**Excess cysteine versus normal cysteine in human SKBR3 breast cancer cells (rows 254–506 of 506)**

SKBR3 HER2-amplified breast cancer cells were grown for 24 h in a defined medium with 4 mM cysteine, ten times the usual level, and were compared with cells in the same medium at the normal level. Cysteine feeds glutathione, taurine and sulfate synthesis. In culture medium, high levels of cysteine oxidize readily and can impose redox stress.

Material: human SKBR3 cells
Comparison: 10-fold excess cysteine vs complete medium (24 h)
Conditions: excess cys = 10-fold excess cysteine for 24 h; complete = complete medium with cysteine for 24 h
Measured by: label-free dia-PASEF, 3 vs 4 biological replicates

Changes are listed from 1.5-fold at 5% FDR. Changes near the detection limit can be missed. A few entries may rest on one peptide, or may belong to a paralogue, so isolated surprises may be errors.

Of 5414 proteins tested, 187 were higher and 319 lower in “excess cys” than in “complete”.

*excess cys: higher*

| symbol | protein | fold | consistent replicates |
| --- | --- | --- | --- |
| S100P | Protein S100-P | 1.6× | 3/3 |
| SGTA | Small glutamine-rich tetratricopeptide repeat-containing protein alpha | 1.6× | 3/3 |
| UBAP1 | Ubiquitin-associated protein 1 | 1.6× | 3/3 |
| DNAJB9 | DnaJ homolog subfamily B member 9 | 1.6× | 3/3 |
| C15orf39 | Uncharacterized protein C15orf39 | 1.6× | 3/3 |
| ATXN1 | Ataxin-1 | 1.6× | 3/3 |
| PELO | Protein pelota homolog | 1.6× | 3/3 |
| IL18 | Interleukin-18 | 1.6× | 3/3 |
| PGM3 | Phosphoacetylglucosamine mutase | 1.6× | 3/3 |
| CRYBG1 | Beta/gamma crystallin domain-containing protein 1 | 1.6× | 3/3 |
| CBFB | Core-binding factor subunit beta | 1.6× | 3/3 |
| TTC1 | Tetratricopeptide repeat protein 1 | 1.6× | 3/3 |
| EIF1AD | Probable RNA-binding protein EIF1AD | 1.6× | 3/3 |
| NEU1 | Sialidase-1 | 1.6× | 3/3 |
| PPIB | Peptidyl-prolyl cis-trans isomerase B | 1.6× | 3/3 |
| S100A10 | Protein S100-A10 | 1.6× | 3/3 |
| GRPEL1 | GrpE protein homolog 1, mitochondrial | 1.6× | 3/3 |
| TRA2A | Transformer-2 protein homolog alpha | 1.6× | 3/3 |
| MAGOH | Protein mago nashi homolog | 1.6× | 3/3 |
| BABAM1 | BRISC and BRCA1-A complex member 1 | 1.6× | 3/3 |
| PPM1B | Protein phosphatase 1B | 1.6× | 3/3 |
| UGGT1 | UDP-glucose:glycoprotein glucosyltransferase 1 | 1.6× | 3/3 |
| REXO2 | Oligoribonuclease, mitochondrial | 1.6× | 3/3 |
| MCTS1 | Malignant T-cell-amplified sequence 1 | 1.6× | 3/3 |
| RNF181 | E3 ubiquitin-protein ligase RNF181 | 1.6× | 3/3 |
| F11R | Junctional adhesion molecule A | 1.6× | 3/3 |
| PDCL3 | Phosducin-like protein 3 | 1.6× | 3/3 |
| LRP10 | Low-density lipoprotein receptor-related protein 10 | 1.6× | 3/3 |
| TRA2B | Transformer-2 protein homolog beta | 1.6× | 3/3 |
| Q6ZSR9 | Uncharacterized protein FLJ45252 | 1.5× | 3/3 |
| COPRS | Coordinator of PRMT5 and differentiation stimulator | 1.5× | 3/3 |
| NIP7 | 60S ribosome subunit biogenesis protein NIP7 homolog | 1.5× | 3/3 |
| SRP19 | Signal recognition particle 19 kDa protein | 1.5× | 3/3 |
| ARPC5L | Actin-related protein 2/3 complex subunit 5-like protein | 1.5× | 3/3 |
| GNPDA1 | Glucosamine-6-phosphate deaminase 1 | 1.5× | 3/3 |
| DNAJC19 | Mitochondrial import inner membrane translocase subunit TIM14 | 1.5× | 3/3 |
| LARP4 | La-related protein 4 | 1.5× | 3/3 |
| MRPL2 | Large ribosomal subunit protein uL2m | 1.5× | 3/3 |
| SH3BGRL3 | SH3 domain-binding glutamic acid-rich-like protein 3 | 1.5× | 3/3 |
| H3-7 | Histone H3-7 | 1.5× | 3/3 |
| GARS1 | Glycine--tRNA ligase | 1.5× | 3/3 |
| GMPPB | Mannose-1-phosphate guanylyltransferase catalytic subunit beta | 1.5× | 3/3 |
| GLCCI1 | Glucocorticoid-induced transcript 1 protein | 1.5× | 3/3 |
| SF3B3 | Splicing factor 3B subunit 3 | 1.5× | 3/3 |
| PPWD1 | Peptidylprolyl isomerase domain and WD repeat-containing protein 1 | 1.5× | 3/3 |
| ZYX | Zyxin | 1.5× | 3/3 |
| NAP1L1 | Nucleosome assembly protein 1-like 1 | 1.5× | 3/3 |
| PLIN3 | Perilipin-3 | 1.5× | 3/3 |
| EIF1B | Eukaryotic translation initiation factor 1b | 1.5× | 3/3 |
| PSMD12 | 26S proteasome non-ATPase regulatory subunit 12 | 1.5× | 3/3 |
| BCL9L | B-cell CLL/lymphoma 9-like protein | 1.5× | 3/3 |
| FKBP1A | Peptidyl-prolyl cis-trans isomerase FKBP1A | 1.5× | 3/3 |
| IWS1 | Protein IWS1 homolog | 1.5× | 3/3 |
| ARF4 | ADP-ribosylation factor 4 | 1.5× | 3/3 |
| DCTN6 | Dynactin subunit 6 | 1.5× | 3/3 |
| BID | BH3-interacting domain death agonist | 1.5× | 3/3 |
| NDUFAF2 | NADH dehydrogenase [ubiquinone] 1 alpha subcomplex assembly factor 2 | 1.5× | 3/3 |
| AK6 | Adenylate kinase isoenzyme 6 | 1.5× | 3/3 |
| MYDGF | Myeloid-derived growth factor | 1.5× | 3/3 |
| BOLA2 | BolA-like protein 2 | 1.5× | 3/3 |

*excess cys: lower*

| symbol | protein | fold | consistent replicates |
| --- | --- | --- | --- |
| BCAM | Basal cell adhesion molecule | 1.9× | 3/3 |
| AKAP1 | A-kinase anchor protein 1, mitochondrial | 1.9× | 3/3 |
| PSMB10 | Proteasome subunit beta type-10 | 1.9× | 3/3 |
| LIG1 | DNA ligase 1 | 1.9× | 3/3 |
| SPDL1 | Protein Spindly | 1.9× | 3/3 |
| MIS18BP1 | Mis18-binding protein 1 | 1.9× | 3/3 |
| PKP4 | Plakophilin-4 | 1.9× | 3/3 |
| ZNF24 | Zinc finger protein 24 | 1.9× | 3/3 |
| GTF2I | General transcription factor II-I | 1.9× | 3/3 |
| PXDN | Peroxidasin homolog | 1.9× | 3/3 |
| KDM3B | Lysine-specific demethylase 3B | 1.9× | 3/3 |
| ITGAV | Integrin alpha-V | 1.9× | 3/3 |
| HAUS6 | HAUS augmin-like complex subunit 6 | 1.9× | 3/3 |
| CKAP2 | Cytoskeleton-associated protein 2 | 1.9× | 3/3 |
| APP | Amyloid-beta precursor protein | 1.8× | 3/3 |
| RCOR3 | REST corepressor 3 | 1.8× | 3/3 |
| SYMPK | Symplekin | 1.8× | 3/3 |
| EVPL | Envoplakin | 1.8× | 3/3 |
| PBK | Lymphokine-activated killer T-cell-originated protein kinase | 1.8× | 3/3 |
| ZNF888 | Zinc finger protein 888 | 1.8× | 3/3 |
| SMC4 | Structural maintenance of chromosomes protein 4 | 1.8× | 3/3 |
| MCM3 | DNA replication licensing factor MCM3 | 1.8× | 3/3 |
| NECTIN1 | Nectin-1 | 1.8× | 3/3 |
| RNF216 | E3 ubiquitin-protein ligase RNF216 | 1.8× | 3/3 |
| CHEK2 | Serine/threonine-protein kinase Chk2 | 1.8× | 3/3 |
| CHAMP1 | Chromosome alignment-maintaining phosphoprotein 1 | 1.8× | 3/3 |
| NADK | NAD kinase | 1.8× | 3/3 |
| KIF23 | Kinesin-like protein KIF23 | 1.8× | 3/3 |
| HMMR | Hyaluronan mediated motility receptor | 1.8× | 2/2 |
| KAT7 | Histone acetyltransferase KAT7 | 1.8× | 3/3 |
| ANLN | Anillin | 1.8× | 3/3 |
| CGGBP1 | CGG triplet repeat-binding protein 1 | 1.8× | 3/3 |
| MIA3 | Transport and Golgi organization protein 1 homolog | 1.8× | 3/3 |
| CHD4 | Chromodomain-helicase-DNA-binding protein 4 | 1.8× | 3/3 |
| RAD51AP1 | RAD51-associated protein 1 | 1.8× | 3/3 |
| SPC24 | Kinetochore protein Spc24 | 1.8× | 3/3 |
| TMEM87B | Transmembrane protein 87B | 1.8× | 3/3 |
| RCOR1 | REST corepressor 1 | 1.8× | 3/3 |
| SIPA1 | Signal-induced proliferation-associated protein 1 | 1.8× | 3/3 |
| AGRN | Agrin | 1.8× | 3/3 |
| OVOL2 | Transcription factor Ovo-like 2 | 1.8× | 3/3 |
| KNL1 | Outer kinetochore KNL1 complex subunit KNL1 | 1.8× | 3/3 |
| SPTBN2 | Spectrin beta chain, non-erythrocytic 2 | 1.8× | 3/3 |
| ELF4 | ETS-related transcription factor Elf-4 | 1.8× | 3/3 |
| KMT2C | Histone-lysine N-methyltransferase 2C | 1.8× | 3/3 |
| PSCA | Prostate stem cell antigen | 1.8× | 3/3 |
| RRN3 | RNA polymerase I-specific transcription initiation factor RRN3 | 1.8× | 3/3 |
| PHF6 | PHD finger protein 6 | 1.8× | 3/3 |
| CEP131 | Centrosomal protein of 131 kDa | 1.8× | 3/3 |
| MCM7 | DNA replication licensing factor MCM7 | 1.8× | 3/3 |
| ERLIN2 | Erlin-2 | 1.8× | 2/2 |
| HMCES | Abasic site processing protein HMCES | 1.8× | 3/3 |
| VGLL1 | Transcription cofactor vestigial-like protein 1 | 1.8× | 3/3 |
| ACO2 | Aconitate hydratase, mitochondrial | 1.8× | 3/3 |
| ZC3H8 | Zinc finger CCCH domain-containing protein 8 | 1.8× | 3/3 |
| STAU2 | Double-stranded RNA-binding protein Staufen homolog 2 | 1.8× | 3/3 |
| ATF7IP | Activating transcription factor 7-interacting protein 1 | 1.7× | 3/3 |
| HLTF | Helicase-like transcription factor | 1.7× | 3/3 |
| ZMYND8 | MYND-type zinc finger-containing chromatin reader ZMYND8 | 1.7× | 3/3 |
| ZNF740 | Zinc finger protein 740 | 1.7× | 3/3 |
| CDC42EP4 | Cdc42 effector protein 4 | 1.7× | 3/3 |
| TACC3 | Transforming acidic coiled-coil-containing protein 3 | 1.7× | 3/3 |
| POLD3 | DNA polymerase delta subunit 3 | 1.7× | 3/3 |
| ZBED1 | E3 SUMO-protein ligase ZBED1 | 1.7× | 3/3 |
| DPH1 | 2-(3-amino-3-carboxypropyl)histidine synthase subunit 1 | 1.7× | 3/3 |
| NCOR2 | Nuclear receptor corepressor 2 | 1.7× | 3/3 |
| ZNF687 | Zinc finger protein 687 | 1.7× | 3/3 |
| KIF4A | Chromosome-associated kinesin KIF4A | 1.7× | 3/3 |
| SOX13 | Transcription factor SOX-13 | 1.7× | 3/3 |
| FIGNL1 | Fidgetin-like protein 1 | 1.7× | 3/3 |
| PLEKHA7 | Pleckstrin homology domain-containing family A member 7 | 1.7× | 3/3 |
| BCOR | BCL-6 corepressor | 1.7× | 3/3 |
| EPS8 | Epidermal growth factor receptor kinase substrate 8 | 1.7× | 3/3 |
| MCM2 | DNA replication licensing factor MCM2 | 1.7× | 3/3 |
| FYCO1 | FYVE and coiled-coil domain-containing protein 1 | 1.7× | 3/3 |
| MYH14 | Myosin-14 | 1.7× | 3/3 |
| TFAP4 | Transcription factor AP-4 | 1.7× | 3/3 |
| PWWP2B | PWWP domain-containing protein 2B | 1.7× | 3/3 |
| ARHGEF26 | Rho guanine nucleotide exchange factor 26 | 1.7× | 3/3 |
| ZNF768 | Zinc finger protein 768 | 1.7× | 3/3 |
| ELP4 | Elongator complex protein 4 | 1.7× | 3/3 |
| COQ8A | Atypical kinase COQ8A, mitochondrial | 1.7× | 3/3 |
| AGK | Acylglycerol kinase, mitochondrial | 1.7× | 3/3 |
| PRR12 | Proline-rich protein 12 | 1.7× | 3/3 |
| TDRD1 | Tudor domain-containing protein 1 | 1.7× | 3/3 |
| ZBTB7A | Zinc finger and BTB domain-containing protein 7A | 1.7× | 3/3 |
| CHAF1B | Chromatin assembly factor 1 subunit B | 1.7× | 3/3 |
| ADNP | Activity-dependent neuroprotector homeobox protein | 1.7× | 3/3 |
| PEG10 | Retrotransposon-derived protein PEG10 | 1.7× | 3/3 |
| GNB4 | Guanine nucleotide-binding protein subunit beta-4 | 1.7× | 3/3 |
| QSER1 | Glutamine and serine-rich protein 1 | 1.7× | 3/3 |
| RECQL5 | ATP-dependent DNA helicase Q5 | 1.7× | 3/3 |
| SPAG5 | Sperm-associated antigen 5 | 1.7× | 3/3 |
| MAGI3 | Membrane-associated guanylate kinase, WW and PDZ domain-containing protein 3 | 1.7× | 3/3 |
| IQSEC1 | IQ motif and SEC7 domain-containing protein 1 | 1.7× | 3/3 |
| AARSD1 | Alanyl-tRNA editing protein Aarsd1 | 1.7× | 3/3 |
| NCOA5 | Nuclear receptor coactivator 5 | 1.7× | 3/3 |
| PHF2 | Lysine-specific demethylase PHF2 | 1.7× | 3/3 |
| DDX23 | Probable ATP-dependent RNA helicase DDX23 | 1.7× | 3/3 |
| FAT1 | Protocadherin Fat 1 | 1.7× | 3/3 |
| CHAF1A | Chromatin assembly factor 1 subunit A | 1.7× | 3/3 |
| FARP2 | FERM, ARHGEF and pleckstrin domain-containing protein 2 | 1.7× | 2/2 |
| NDUFB5 | NADH dehydrogenase [ubiquinone] 1 beta subcomplex subunit 5, mitochondrial | 1.7× | 3/3 |
| PPT1 | Palmitoyl-protein thioesterase 1 | 1.7× | 3/3 |
| GGA2 | ADP-ribosylation factor-binding protein GGA2 | 1.7× | 3/3 |
| PACSIN3 | Protein kinase C and casein kinase substrate in neurons protein 3 | 1.7× | 3/3 |
| ADD1 | Alpha-adducin | 1.6× | 3/3 |
| RRM2 | Ribonucleoside-diphosphate reductase subunit M2 | 1.6× | 3/3 |
| KPNA2 | Importin subunit alpha-1 | 1.6× | 3/3 |
| RBBP8NL | RBBP8 N-terminal-like protein | 1.6× | 3/3 |
| PDCD4 | Programmed cell death protein 4 | 1.6× | 3/3 |
| SPDEF | SAM pointed domain-containing Ets transcription factor | 1.6× | 3/3 |
| TRIM3 | Tripartite motif-containing protein 3 | 1.6× | 3/3 |
| PRR15L | Proline-rich protein 15-like protein | 1.6× | 3/3 |
| TBC1D2B | TBC1 domain family member 2B | 1.6× | 3/3 |
| DNMT1 | DNA (cytosine-5)-methyltransferase 1 | 1.6× | 3/3 |
| TTF2 | Transcription termination factor 2 | 1.6× | 3/3 |
| RIOK2 | Serine/threonine-protein kinase RIO2 | 1.6× | 3/3 |
| SNRPB2 | U2 small nuclear ribonucleoprotein B'' | 1.6× | 3/3 |
| DSG2 | Desmoglein-2 | 1.6× | 3/3 |
| ARHGEF1 | Rho guanine nucleotide exchange factor 1 | 1.6× | 3/3 |
| RFC1 | Replication factor C subunit 1 | 1.6× | 3/3 |
| MCM5 | DNA replication licensing factor MCM5 | 1.6× | 3/3 |
| NDUFA7 | NADH dehydrogenase [ubiquinone] 1 alpha subcomplex subunit 7 | 1.6× | 3/3 |
| SYNJ2BP | Synaptojanin-2-binding protein | 1.6× | 3/3 |
| PHF12 | PHD finger protein 12 | 1.6× | 3/3 |
| UHRF1 | E3 ubiquitin-protein ligase UHRF1 | 1.6× | 3/3 |
| MINK1 | Misshapen-like kinase 1 | 1.6× | 3/3 |
| NFIB | Nuclear factor 1 B-type | 1.6× | 3/3 |
| NDUFV3 | NADH dehydrogenase [ubiquinone] flavoprotein 3, mitochondrial | 1.6× | 3/3 |
| POF1B | Protein POF1B | 1.6× | 3/3 |
| RNF20 | E3 ubiquitin-protein ligase BRE1A | 1.6× | 3/3 |
| IFT74 | Intraflagellar transport protein 74 homolog | 1.6× | 3/3 |
| TOR1AIP2 | Torsin-1A-interacting protein 2 | 1.6× | 3/3 |
| DLGAP5 | Disks large-associated protein 5 | 1.6× | 3/3 |
| ZNF512B | Zinc finger protein 512B | 1.6× | 3/3 |
| CTDSPL2 | CTD small phosphatase-like protein 2 | 1.6× | 3/3 |
| ABHD12 | Lysophosphatidylserine lipase ABHD12 | 1.6× | 3/3 |
| SGSM3 | Small G protein signaling modulator 3 | 1.6× | 3/3 |
| PDS5B | Sister chromatid cohesion protein PDS5 homolog B | 1.6× | 3/3 |
| PACS1 | Phosphofurin acidic cluster sorting protein 1 | 1.6× | 3/3 |
| TFDP1 | Transcription factor Dp-1 | 1.6× | 3/3 |
| UTRN | Utrophin | 1.6× | 3/3 |
| UNK | RING finger protein unkempt homolog | 1.6× | 3/3 |
| SSNA1 | Microtubule nucleation factor SSNA1 | 1.6× | 3/3 |
| ESS2 | Splicing factor ESS-2 homolog | 1.6× | 3/3 |
| OGT | UDP-N-acetylglucosamine--peptide N-acetylglucosaminyltransferase 110 kDa subunit | 1.6× | 3/3 |
| BOLA1 | BolA-like protein 1 | 1.6× | 3/3 |
| FKBP9 | Peptidyl-prolyl cis-trans isomerase FKBP9 | 1.6× | 3/3 |
| PLD3 | 5'-3' exonuclease PLD3 | 1.6× | 3/3 |
| HIRIP3 | HIRA-interacting protein 3 | 1.6× | 3/3 |
| FKBP10 | Peptidyl-prolyl cis-trans isomerase FKBP10 | 1.6× | 3/3 |
| KIF2C | Kinesin-like protein KIF2C | 1.6× | 3/3 |
| ZNF525 | Zinc finger protein 525 | 1.6× | 3/3 |
| RIF1 | Telomere-associated protein RIF1 | 1.6× | 3/3 |
| MAZ | Myc-associated zinc finger protein | 1.6× | 3/3 |
| CASZ1 | Zinc finger protein castor homolog 1 | 1.6× | 3/3 |
| TOE1 | Target of EGR1 protein 1 | 1.6× | 3/3 |
| TXLNG | Gamma-taxilin | 1.6× | 3/3 |
| ZC3HAV1 | Zinc finger CCCH-type antiviral protein 1 | 1.5× | 3/3 |
| LIAT1 | Protein LIAT1 | 1.5× | 3/3 |
| GEMIN5 | Gem-associated protein 5 | 1.5× | 3/3 |
| NAV1 | Neuron navigator 1 | 1.5× | 3/3 |
| JPH1 | Junctophilin-1 | 1.5× | 3/3 |
| RAI1 | Retinoic acid-induced protein 1 | 1.5× | 3/3 |
| ARNT | Aryl hydrocarbon receptor nuclear translocator | 1.5× | 3/3 |
| GPS2 | G protein pathway suppressor 2 | 1.5× | 3/3 |
| CTNNA1 | Catenin alpha-1 | 1.5× | 3/3 |
| NBPF19 | NBPF family member NBPF19 | 1.5× | 3/3 |
| AZGP1 | Zinc-alpha-2-glycoprotein | 1.5× | 3/3 |
| MRPS15 | Small ribosomal subunit protein uS15m | 1.5× | 3/3 |
| PPFIBP2 | Liprin-beta-2 | 1.5× | 3/3 |
| NHERF2 | Na(+)/H(+) exchange regulatory cofactor NHE-RF2 | 1.5× | 3/3 |
| MIDEAS | Mitotic deacetylase-associated SANT domain protein | 1.5× | 3/3 |
| MRPS18B | Small ribosomal subunit protein mS40 | 1.5× | 3/3 |
| NUMA1 | Nuclear mitotic apparatus protein 1 | 1.5× | 3/3 |
| KNSTRN | Small kinetochore-associated protein | 1.5× | 3/3 |
| MYO5B | Unconventional myosin-Vb | 1.5× | 3/3 |
| TRIM56 | E3 ubiquitin-protein ligase TRIM56 | 1.5× | 3/3 |
| BRD3 | Bromodomain-containing protein 3 | 1.5× | 3/3 |
| CLU | Clusterin | 1.5× | 3/3 |
| CSNK1D | Casein kinase I isoform delta | 1.5× | 3/3 |
| LENG9 | Leukocyte receptor cluster member 9 | 1.5× | 3/3 |
| ESPN | Espin | 1.5× | 3/3 |
| CIZ1 | Cip1-interacting zinc finger protein | 1.5× | 3/3 |
| REEP3 | Receptor expression-enhancing protein 3 | 1.5× | 3/3 |
| SIN3A | Paired amphipathic helix protein Sin3a | 1.5× | 3/3 |
| COA4 | Cytochrome c oxidase assembly factor 4 homolog, mitochondrial | 1.5× | 3/3 |
| ADSS2 | Adenylosuccinate synthetase isozyme 2 | 1.5× | 3/3 |
| CNBP | CCHC-type zinc finger nucleic acid binding protein | 1.5× | 3/3 |
| WDHD1 | WD repeat and HMG-box DNA-binding protein 1 | 1.5× | 3/3 |
| PREX1 | Phosphatidylinositol 3,4,5-trisphosphate-dependent Rac exchanger 1 protein | 1.5× | 3/3 |
| ZMYM4 | Zinc finger MYM-type protein 4 | 1.5× | 3/3 |